**Histone H3.1 (H3c1), Mus musculus**

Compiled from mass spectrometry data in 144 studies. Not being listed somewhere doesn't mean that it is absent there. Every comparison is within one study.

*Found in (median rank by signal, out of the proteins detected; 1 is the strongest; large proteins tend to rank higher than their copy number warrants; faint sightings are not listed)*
* Th17 cells  no. 4 of 6000 (1 study)
* T-cell blasts  no. 4 of 4100 (1 study)
* spleen B cells  no. 5 of 5900 (2 studies, 4 to 6)
* T cells  no. 6 of 5100 (4 studies, 2 to 78)
* RAW264.7 cells  no. 6 of 4900 (3 studies, 4 to 10)
* pancreatic cancer cells  no. 8 of 7100 (1 study)
* ovary  no. 9 of 6900 (2 studies)
* cytotoxic T cells  no. 12 of 6800 (2 studies, 11 to 14)
* primary myoblasts  no. 11 of 4100 (1 study)
* LSK hematopoietic stem and progenitor cells  no. 7 of 1500 (1 study)
* liver sinusoidal endothelial cells  no. 16 of 6500 (1 study)
* blood progenitor cells  no. 26 of 8300 (1 study)
* Y1 cells  no. 19 of 3400 (1 study)
* gonadal white adipocytes  no. 30 of 7600 (1 study)
* intestinal villus  no. 12 of 1000 (1 study)
* cecal submucosal edema  no. 17 of 2100 (1 study)
* glomerulus  no. 48 of 7400 (2 studies, 3 to 93)
* intestinal crypt (Paneth cell-enriched)  no. 22 of 1000 (1 study)
* cortical GFP-negative cells  no. 51 of 4700 (1 study)
* spinal cord stem cell cultures  no. 61 of 4900 (1 study)
* intestinal smooth muscle  no. 29 of 960 (1 study)
* hippocampal graft (Homo sapiens with Mus musculus)  no. 86 of 7600 (1 study)
* suprachiasmatic nucleus  no. 41 of 1500 (1 study)
* NIH-3T3 cells  no. 78 of 5000 (4 studies, 6 to 4700)
* activated splenocytes  no. 97 of 5000 (1 study)
* sublingual gland  no. 92 of 3900 (1 study)
* retinal progenitor cells  no. 120 of 4700 (1 study)
* MC3T3 cells  no. 39 of 480 (1 study)
* alveolar type 2 cells  no. 120 of 3700 (1 study)
* colon (Mus musculus with Citrobacter rodentium)  no. 140 of 4700 (1 study)
* submandibular gland  no. 130 of 3900 (1 study)
* cortical neurons (Mus musculus with West Nile virus)  no. 160 of 4800 (1 study)
* Hoxb8-derived macrophages  no. 170 of 4300 (1 study)
* periodontal ligament  no. 61 of 500 (1 study)
* spleen T cells  no. 180 of 3300 (1 study)
* AML cells  no. 260 of 5600 (1 study)
* colon  no. 220 of 3400 (5 studies, 9 to 5300)
* naive CD8+ T cells  no. 260 of 4300 (1 study)
* right atrium  no. 320 of 5500 (1 study)
* kidney (Mus musculus with Mouse kidney parvovirus)  no. 210 of 2100 (1 study)
* embryonic stem cells  no. 340 of 4900 (8 studies, middle half 11 to 1300)
* Ba/F3 cells  no. 310 of 2900 (1 study)
* embryonic heart ventricle  no. 130 of 500 (1 study)
* neural progenitor cells  no. 200 of 1100 (1 study)
* muscle  no. 310 of 2200 (2 studies, 290 to 330)
* fibroblasts  no. 460 of 4800 (1 study)
* Purkinje cells  no. 360 of 2600 (1 study)
* cultured hippocampal neurons  no. 490 of 4400 (1 study)
* GT1-7 cells  no. 490 of 3700 (1 study)
* hematopoietic stem cells  no. 330 of 1400 (2 studies, 42 to 620)
* left atrium  no. 680 of 5500 (1 study)
* mIMCD-3 cells  no. 660 of 4700 (1 study)
* ileum  no. 1100 of 6100 (1 study)
* distal colon  no. 1100 of 6000 (1 study)
* hepatocellular carcinoma tumor  no. 480 of 1100 (1 study)
* immortalized bone marrow-derived macrophages  no. 860 of 3200 (2 studies, 790 to 930)
* flexor digitorum brevis muscle  no. 640 of 1700 (1 study)
* CLU177 cells  no. 1000 of 4100 (1 study)
* lung neutrophils  no. 1100 of 4200 (1 study)
* right ventricle  no. 1200 of 5100 (1 study)
* proximal colon  no. 1300 of 5900 (1 study)
* lineage-negative bone marrow cells  no. 1100 of 4000 (1 study)
* lacrimal gland  no. 660 of 1500 (1 study)
* cardiomyocytes  no. 1300 of 5500 (3 studies, 350 to 3600)
* lens fiber cells  no. 880 of 2400 (1 study)
* cortical thymic epithelial cells  no. 1000 of 2900 (1 study)
* colon epithelial cells  no. 1700 of 7300 (2 studies, 1400 to 2000)
* monocytic MDSCs  no. 880 of 1900 (1 study)
* full-grown oocytes  no. 970 of 2200 (1 study)
* Hoxb8-FL cells  no. 1100 of 2600 (1 study)
* extensor digitorum longus muscle  no. 960 of 1600 (1 study)
* MII oocytes  no. 1200 of 2300 (1 study)
* kidney cortex  no. 1000 of 1700 (1 study)
* Pfa1 embryonic fibroblasts  no. 1200 of 1900 (1 study)
* 2-cell embryo  no. 1400 of 2200 (1 study)
* 1-cell embryo  no. 1500 of 2500 (1 study)
* motor cortex  no. 1400 of 2100 (1 study)
* thoracic aorta  no. 2800 of 7900 (1 study)
* striatum  no. 2900 of 8300 (2 studies, 340 to 5500)
* skeletal muscle  no. 2600 of 6200 (2 studies, 700 to 4400)
* heart left ventricle  no. 2400 of 5100 (1 study)
* hippocampus  no. 2900 of 7300 (5 studies, 180 to 4200)
* MutuDC cells  no. 3100 of 6400 (1 study)
* epididymal white adipose tissue  no. 2700 of 4800 (1 study)
* embryo head  no. 3700 of 7400 (1 study)

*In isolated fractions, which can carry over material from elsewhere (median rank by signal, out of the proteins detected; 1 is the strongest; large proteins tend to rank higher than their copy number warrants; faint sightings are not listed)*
* T-cell blasts, exosomes  no. 5 of 3100 (1 study)
* early differentiated embryonic stem cells, chromatin  no. 7 of 4200 (1 study)
* gonadal white adipocytes, culture medium  no. 14 of 6900 (1 study)
* epiblast stem cells, chromatin  no. 11 of 4000 (1 study)
* bone marrow, cytoplasm  no. 27 of 7300 (1 study)
* bone marrow, membranes  no. 37 of 8500 (1 study)
* lung, extracellular vesicles  no. 22 of 2600 (1 study)
* lung, nuclear extract  no. 47 of 7400 (1 study)
* MC3T3-E1 cells, matrix vesicles  no. 30 of 1600 (1 study)
* forebrain excitatory neurons, nucleus  no. 40 of 2100 (1 study)
* kidney, nuclear extract  no. 77 of 7200 (1 study)
* liver, nuclear extract  no. 90 of 6500 (1 study)
* cultured cancer cell lines, extracellular vesicles  no. 43 of 1400 (1 study)
* T-cell blasts, T-cell immunological synaptosomes  no. 72 of 3300 (1 study)
* liver, post-nuclear supernatant  no. 81 of 3800 (1 study)
* spleen, amyloid fibrils  no. 15 of 77 (1 study)
* heart, decellularized extracellular matrix  no. 110 of 2600 (1 study)
* Melan-A cells, extracellular vesicles  no. 62 of 830 (1 study)
* 67NR cells, extracellular vesicles  no. 60 of 510 (1 study)
* MIN6 cells, extracellular vesicles  no. 88 of 1100 (1 study)
* dermal fibroblasts, extracellular matrix  no. 30 of 110 (1 study)
* cerebral cortex, synaptosomes  no. 400 of 8100 (1 study)
* MC3T3-E1 osteoblasts, extracellular vesicles  no. 140 of 650 (1 study)
* brown adipose tissue, mitochondria  no. 300 of 2900 (2 studies, 240 to 350)
* placenta, extracellular vesicles  no. 220 of 1200 (1 study)
* B16-F10 cells, extracellular vesicles  no. 250 of 1300 (1 study)
* cerebellum, synaptic membranes  no. 430 of 3000 (1 study)
* hippocampus, synaptic membranes  no. 470 of 2900 (1 study)
* hippocampus, synaptosomes  no. 800 of 8100 (1 study)
* striatum, synaptosomes  no. 1100 of 7800 (1 study)
* embryonic stem cells, mitotic chromosomes  no. 930 of 3100 (1 study)
* cerebral cortex, cytosol  no. 1900 of 8200 (1 study)

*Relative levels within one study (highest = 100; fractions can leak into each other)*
* dorsal spinal cord 100
* fractions of neural stem cells: nucleus 100, cytosol 14, whole 7

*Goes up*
* bronchoalveolar lavage fluid of mice; LPS (48 h) vs unchallenged, wild type mice: 9.1x
* bronchoalveolar lavage fluid of mice; LPS (48 h) vs unchallenged, mannose receptor knockout mice: 10x
* cultured Kras-driven mouse cancer cells (PMXS vector control line); 24 h starvation vs untreated: 1.4x (n=3)
* decellularized extracellular matrix of colon from mice; DSS colitis day 10 vs healthy: 2.3x (n=5)
* decellularized extracellular matrix of colon from mice; DSS colitis day 38 vs healthy: 3.7x (n=5)
* decellularized extracellular matrix of colon from mice; DSS colitis day 80 vs healthy: 3x (n=5)
* distal colon of mice; treated vs untreated: 1.8x (n=8)
* intestinal epithelial cells isolated from the colon of mice; wild-type Citrobacter rodentium infection vs uninfected: 1.4x (n=2)
* liver of male C57BL/6 mice; CCl4 vs olive oil control: 1.8x (n=3)
* liver of mice; advanced NASH (fibrotic) vs normal: 3.7x (n=8)
* liver of adult male CD2F1 mice; C26 tumour-bearing cachexia vs PBS control, both vehicle-treated: 1.6x (n=4)
* sciatic nerve tissue of adult mice; low-pain neuromas vs uninjured intact nerves: 1.4x (n=6)
* sciatic nerve tissue of adult mice; high-pain neuromas vs uninjured intact nerves: 1.4x (n=6)
* splenic B cells from adult C57BL/6J mice; fluvastatin pre-treatment vs none, both LPS + IL-4 in cholesterol-free medium: 1.5x (n=4)

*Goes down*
* primary B cells from mouse lymph nodes; activated vs naive: 2x (n=3)
* CD19+ B cells sorted from lymph nodes of adult C57BL/6 mice; LPS and IL-4 (24 h) vs naive: 2.5x (n=3)
* B cells purified from lymph nodes of adult C57BL/6 mice; anti-CD40 + IL-4 (40 h) vs naive: 3x (n=3)
* B cells purified from lymph nodes of adult C57BL/6 mice; anti-IgM (40 h) vs naive: 1.7x (n=3)
* B cells purified from lymph nodes of adult C57BL/6 mice; anti-IgM + anti-CD40 (40 h) vs naive: 2.2x (n=3)
* B cells purified from lymph nodes of adult C57BL/6 mice; anti-IgM + anti-CD40 + IL-4 (40 h) vs naive: 2.9x (n=3)
* B cells purified from lymph nodes of adult C57BL/6 mice; anti-IgM + IL-4 (40 h) vs naive: 3.9x (n=3)
* brown adipose tissue of mice; 12 weeks high-fat diet vs chow diet, in wild type: 1.5x (n=4)
* cultured early preimplantation embryos of mice; cycloheximide (12 h) vs untreated (12 h): 2.1x (n=2)
* mouse EPP2 pancreatic cancer cells with doxycycline-induced Cas9; 50 nM rapamycin (40 h) vs DMSO in control cells: 1.5x (n=5)
* mouse EPP2 pancreatic cancer cells with doxycycline-induced Cas9; 50 nM rapamycin (40 h) vs DMSO in Ctu1 knockout cells: 1.5x (n=5)
* J774.2 mouse macrophage cells; Mycobacterium tuberculosis infection (MOI 5, 24 h) vs uninfected: 1.9x (n=3)
* matrix vesicles isolated from extracellular matrix of MC3T3-E1 mouse osteoblast cultures; day 21 vs day 7 of osteogenic differentiation: 2.4x (n=3)
* CD11b-positive microglia isolated from cerebrum of mice; APP NL-G-F knock-in vs wild type, 6 months old: 2x (n=3)
* primary myoblasts isolated from mouse gastrocnemius muscle and expanded in culture; ERK inhibitor (24 h) vs DMSO: 1.6x (n=3)

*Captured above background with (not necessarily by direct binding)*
* BioID streptavidin pull-downs from cultured mouse cortical neurons; MECP2 BioID pull-down vs luciferase BioID control: 4.6x (n=3)
* affinity pull-downs from cultured mouse cells; TUBA4A pull-down vs GFP alone: quantified only in TUBA4A bait (n=8)
* mitotic lysate pellet of metaphase-arrested mouse E14Tg2a embryonic stem cells; flow-sorted mitotic chromosomes vs mitotic lysate pellet: 6.3x (n=3)
* Cplx4 peptide affinity purifications from detergent extracts of adult mouse retina; wild-type Cplx4 peptide pull-down vs SNARE-binding-deficient mutant Cplx4 peptide pull-down: 4.5x (n=6, technical repeats)

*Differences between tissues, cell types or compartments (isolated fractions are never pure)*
* Mus musculus; GFP-positive interneurons vs GFP-negative cells, both sham: quantified only in GFP- sham (n=6)
* Mus musculus; dorsal spinal cord vs dorsal root ganglia: quantified only in Spinal cord (n=6)
* mouse neural stem cells; nucleus vs whole cell input: 12x higher (n=4)
* mouse neural stem cells; nucleus vs cytosol: 6.6x higher (n=4)
* heart tissue of mice; right atrium vs right ventricle: 3.1x higher (n=3)
* Mus musculus T-cell blasts; TIS vs parental cell lysate: 4.9x lower (n=3)
* Mus musculus T-cell blasts; exosomes vs parental cell lysate: 3.1x higher (n=3)
* Mus musculus T-cell blasts; TIS vs parental cell lysate: 2x lower (n=3)
* Mus musculus T-cell blasts; exosomes vs parental cell lysate: 1.8x lower (n=3)

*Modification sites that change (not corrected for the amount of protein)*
* S29 phosphorylation (P68433): mouse Ba/F3 pro-B cells expressing JAK2; ruxolitinib and EPO vs EPO alone, wild-type JAK2: 2.3x lower (n=4)